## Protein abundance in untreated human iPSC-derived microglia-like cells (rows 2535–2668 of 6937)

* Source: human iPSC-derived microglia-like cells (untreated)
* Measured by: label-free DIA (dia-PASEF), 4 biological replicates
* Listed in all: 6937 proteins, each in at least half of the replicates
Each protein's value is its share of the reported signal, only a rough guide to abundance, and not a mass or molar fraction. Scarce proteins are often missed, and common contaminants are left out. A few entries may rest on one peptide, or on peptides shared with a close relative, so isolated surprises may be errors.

| gene | protein name | share (ppm) | found in |
| --- | --- | --- | --- |
| LARP1 | La-related protein 1 | 43 | 4/4 |
| MRPL24 | Large ribosomal subunit protein uL24m | 43 | 4/4 |
| CC2D1A | Coiled-coil and C2 domain-containing protein 1A | 43 | 4/4 |
| PANK4 | 4'-phosphopantetheine phosphatase | 43 | 4/4 |
| EML3 | Echinoderm microtubule-associated protein-like 3 | 43 | 4/4 |
| TMED1 | Transmembrane emp24 domain-containing protein 1 | 43 | 4/4 |
| ACBD3 | Golgi resident protein GCP60 | 43 | 4/4 |
| SPAG9 | C-Jun-amino-terminal kinase-interacting protein 4 | 43 | 4/4 |
| GALNT2 | Polypeptide N-acetylgalactosaminyltransferase 2 | 43 | 4/4 |
| JAGN1 | Protein jagunal homolog 1 | 43 | 4/4 |
| GALNT7 | N-acetylgalactosaminyltransferase 7 | 43 | 4/4 |
| PPAT | Amidophosphoribosyltransferase | 43 | 4/4 |
| HACL1 | 2-hydroxyacyl-CoA lyase 1 | 43 | 4/4 |
| MFGE8 | Lactadherin | 43 | 4/4 |
| SIGLEC14 | Sialic acid-binding Ig-like lectin 14 | 43 | 4/4 |
| EFL1 | Elongation factor-like GTPase 1 | 43 | 4/4 |
| THOC3 | THO complex subunit 3 | 43 | 4/4 |
| RAPGEF1 | Rap guanine nucleotide exchange factor 1 | 43 | 4/4 |
| DIS3 | Exosome complex exonuclease RRP44 | 43 | 4/4 |
| SNX17 | Sorting nexin-17 | 43 | 4/4 |
| MRPL46 | Large ribosomal subunit protein mL46 | 43 | 4/4 |
| PDE12 | 2',5'-phosphodiesterase 12 | 43 | 4/4 |
| SRGAP2 | SLIT-ROBO Rho GTPase-activating protein 2 | 43 | 4/4 |
| RAD21 | Double-strand-break repair protein rad21 homolog | 43 | 4/4 |
| SPTLC1 | Serine palmitoyltransferase 1 | 43 | 4/4 |
| CACNG6 | Voltage-dependent calcium channel gamma-6 subunit | 43 | 4/4 |
| UBASH3B | Ubiquitin-associated and SH3 domain-containing protein B | 43 | 4/4 |
| GLIPR2 | Golgi-associated plant pathogenesis-related protein 1 | 42 | 4/4 |
| TIMM23 | Mitochondrial import inner membrane translocase subunit Tim23 | 42 | 4/4 |
| MRPL54 | Large ribosomal subunit protein mL54 | 42 | 4/4 |
| PPOX | Protoporphyrinogen oxidase | 42 | 4/4 |
| PIP5K1A | Phosphatidylinositol 4-phosphate 5-kinase type-1 alpha | 42 | 4/4 |
| MFN2 | Mitofusin-2 | 42 | 4/4 |
| MRPL1 | Large ribosomal subunit protein uL1m | 42 | 4/4 |
| AKT1 | RAC-alpha serine/threonine-protein kinase | 42 | 4/4 |
| ITGA6 | Integrin alpha-6 | 42 | 4/4 |
| VKORC1L1 | Vitamin K epoxide reductase complex subunit 1-like protein 1 | 42 | 4/4 |
| PACS1 | Phosphofurin acidic cluster sorting protein 1 | 42 | 4/4 |
| SAE1 | SUMO-activating enzyme subunit 1 | 42 | 4/4 |
| NHLRC2 | NHL repeat-containing protein 2 | 42 | 4/4 |
| MYO5A | Unconventional myosin-Va | 42 | 4/4 |
| MRPL28 | Large ribosomal subunit protein bL28m | 42 | 4/4 |
| HERC4 | Probable E3 ubiquitin-protein ligase HERC4 | 42 | 4/4 |
| PTGFRN | Prostaglandin F2 receptor negative regulator | 42 | 4/4 |
| DENND1C | DENN domain-containing protein 1C | 42 | 4/4 |
| CMTM6 | CKLF-like MARVEL transmembrane domain-containing protein 6 | 42 | 4/4 |
| NUDT14 | Uridine diphosphate glucose pyrophosphatase NUDT14 | 42 | 4/4 |
| LSM7 | U6 snRNA-associated Sm-like protein LSm7 | 42 | 4/4 |
| BRCC3 | Lys-63-specific deubiquitinase BRCC36 | 42 | 4/4 |
| ABCF3 | ATP-binding cassette sub-family F member 3 | 42 | 4/4 |
| VPS35L | VPS35 endosomal protein-sorting factor-like | 42 | 4/4 |
| PBRM1 | Protein polybromo-1 | 42 | 4/4 |
| CD14 | Monocyte differentiation antigen CD14 | 42 | 4/4 |
| NADK2 | NAD kinase 2, mitochondrial | 42 | 4/4 |
| ARHGAP27 | Rho GTPase-activating protein 27 | 42 | 4/4 |
| HAS1 | Hyaluronan synthase 1 | 42 | 4/4 |
| ATXN2L | Ataxin-2-like protein | 42 | 4/4 |
| CD59 | CD59 glycoprotein | 42 | 4/4 |
| P4HA1 | Prolyl 4-hydroxylase subunit alpha-1 | 42 | 4/4 |
| MRPL48 | Large ribosomal subunit protein mL48 | 42 | 4/4 |
| PPP6R1 | Serine/threonine-protein phosphatase 6 regulatory subunit 1 | 42 | 4/4 |
| GOLGA7 | Golgin subfamily A member 7 | 42 | 4/4 |
| VPS51 | Vacuolar protein sorting-associated protein 51 homolog | 42 | 4/4 |
| DNAJC11 | DnaJ homolog subfamily C member 11 | 42 | 4/4 |
| CHD8 | Chromodomain-helicase-DNA-binding protein 8 | 41 | 4/4 |
| RDH14 | Retinol dehydrogenase 14 | 41 | 4/4 |
| MAP3K2 | Mitogen-activated protein kinase kinase kinase 2 | 41 | 4/4 |
| PURB | Transcriptional regulator protein Pur-beta | 41 | 4/4 |
| MRPS15 | Small ribosomal subunit protein uS15m | 41 | 4/4 |
| C8orf82 | UPF0598 protein C8orf82 | 41 | 4/4 |
| SIGLEC10 | Sialic acid-binding Ig-like lectin 10 | 41 | 4/4 |
| MAP2K4 | Dual specificity mitogen-activated protein kinase kinase 4 | 41 | 4/4 |
| MTMR14 | Phosphatidylinositol-3,5-bisphosphate 3-phosphatase MTMR14 | 41 | 4/4 |
| PTPN23 | Tyrosine-protein phosphatase non-receptor type 23 | 41 | 4/4 |
| LIPG | Endothelial lipase | 41 | 4/4 |
| THOC2 | THO complex subunit 2 | 41 | 4/4 |
| CKMT2 | Creatine kinase S-type, mitochondrial | 41 | 4/4 |
| ARGLU1 | Arginine and glutamate-rich protein 1 | 41 | 4/4 |
| MRM3 | rRNA methyltransferase 3, mitochondrial | 41 | 4/4 |
| CCDC22 | Coiled-coil domain-containing protein 22 | 41 | 4/4 |
| LZTFL1 | Leucine zipper transcription factor-like protein 1 | 41 | 4/4 |
| TOP2A | DNA topoisomerase 2-alpha | 41 | 4/4 |
| TTC9C | Tetratricopeptide repeat protein 9C | 41 | 4/4 |
| TCOF1 | Treacle protein | 41 | 4/4 |
| TRAPPC6B | Trafficking protein particle complex subunit 6B | 41 | 4/4 |
| DOCK11 | Dedicator of cytokinesis protein 11 | 41 | 4/4 |
| PCBD1 | Pterin-4-alpha-carbinolamine dehydratase | 41 | 4/4 |
| PTP4A2 | Protein tyrosine phosphatase type IVA 2 | 41 | 4/4 |
| TIFAB | TRAF-interacting protein with FHA domain-containing protein B | 41 | 4/4 |
| INPP5K | Inositol polyphosphate 5-phosphatase K | 41 | 4/4 |
| PSMB10 | Proteasome subunit beta type-10 | 41 | 4/4 |
| SMC2 | Structural maintenance of chromosomes protein 2 | 41 | 4/4 |
| ABCB7 | Iron-sulfur clusters transporter ABCB7, mitochondrial | 41 | 4/4 |
| TIMM22 | Mitochondrial import inner membrane translocase subunit Tim22 | 41 | 4/4 |
| AP5Z1 | AP-5 complex subunit zeta-1 | 41 | 4/4 |
| CHP1 | Calcineurin B homologous protein 1 | 41 | 4/4 |
| RRP12 | RRP12-like protein | 41 | 4/4 |
| RAB7B | Ras-related protein Rab-7b | 40 | 4/4 |
| RBM15 | RNA-binding protein 15 | 40 | 4/4 |
| ACTA1 | Actin, alpha skeletal muscle | 40 | 4/4 |
| DDX21 | Nucleolar RNA helicase 2 | 40 | 4/4 |
| TRAPPC11 | Trafficking protein particle complex subunit 11 | 40 | 4/4 |
| RTCA | RNA 3'-terminal phosphate cyclase | 40 | 2/4 |
| USP19 | Ubiquitin carboxyl-terminal hydrolase 19 | 40 | 4/4 |
| SUPT6H | Transcription elongation factor SPT6 | 40 | 4/4 |
| GAMT | Guanidinoacetate N-methyltransferase | 40 | 4/4 |
| ITPRIP | Inositol 1,4,5-trisphosphate receptor-interacting protein | 40 | 4/4 |
| MCM4 | DNA replication licensing factor MCM4 | 40 | 4/4 |
| PRKCB | Protein kinase C beta type | 40 | 4/4 |
| SLC12A4 | Solute carrier family 12 member 4 | 40 | 4/4 |
| UNC93B1 | Protein unc-93 homolog B1 | 40 | 4/4 |
| THOC5 | THO complex subunit 5 | 40 | 4/4 |
| PRPS2 | Ribose-phosphate pyrophosphokinase 2 | 40 | 4/4 |
| RFC2 | Replication factor C subunit 2 | 40 | 4/4 |
| VWA8 | von Willebrand factor A domain-containing protein 8 | 40 | 4/4 |
| MIOS | GATOR2 complex protein MIOS | 40 | 4/4 |
| AGR2 | Anterior gradient protein 2 homolog | 40 | 4/4 |
| PHGDH | D-3-phosphoglycerate dehydrogenase | 40 | 4/4 |
| EXOC3 | Exocyst complex component 3 | 40 | 4/4 |
| EXOC1 | Exocyst complex component 1 | 40 | 4/4 |
| RBM47 | RNA-binding protein 47 | 40 | 4/4 |
| ADPRH | ADP-ribosylhydrolase ARH1 | 40 | 4/4 |
| ADAM28 | Disintegrin and metalloproteinase domain-containing protein 28 | 40 | 4/4 |
| BOLA2 | BolA-like protein 2 | 40 | 4/4 |
| FN3KRP | Ketosamine-3-kinase | 40 | 4/4 |
| ATP11A | Phospholipid-transporting ATPase IH | 40 | 4/4 |
| CUL5 | Cullin-5 | 40 | 4/4 |
| ITSN2 | Intersectin-2 | 40 | 4/4 |
| POLR2E | DNA-directed RNA polymerases I, II, and III subunit RPABC1 | 40 | 4/4 |
| PDCD5 | Programmed cell death protein 5 | 40 | 4/4 |
| BCL7C | B-cell CLL/lymphoma 7 protein family member C | 40 | 4/4 |
| BCKDHA | 2-oxoisovalerate dehydrogenase subunit alpha, mitochondrial | 40 | 4/4 |
| SNAPIN | SNARE-associated protein Snapin | 40 | 4/4 |
| PHPT1 | 14 kDa phosphohistidine phosphatase | 40 | 4/4 |